C4B63_52g161, tyrosine--tRNA ligase, Trypanosoma cruzi

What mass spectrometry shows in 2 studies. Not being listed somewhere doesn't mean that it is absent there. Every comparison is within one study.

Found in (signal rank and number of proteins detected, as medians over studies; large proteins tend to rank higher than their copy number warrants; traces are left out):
• cultured cells; #510 of 3200 (1 study)
• cultured cells (Trypanosoma cruzi with Rattus norvegicus); #860 of 3100 (1 study)
• trypomastigotes; #1400 of 2300 (1 study)

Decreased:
• metacyclic trypomastigotes vs epimastigotes, in Trypanosoma cruzi Sylvio X10 metacyclic trypomastigotes purified from culture vs Trypanosoma cruzi Sylvio X10 epimastigotes from axenic culture: 1.7-fold (n=4)
• amastigotes vs epimastigotes, in Trypanosoma cruzi Sylvio X10 amastigotes purified from infected H9-C2 cardiomyocyte cultures vs Trypanosoma cruzi Sylvio X10 epimastigotes from axenic culture: 1.7-fold (n=4)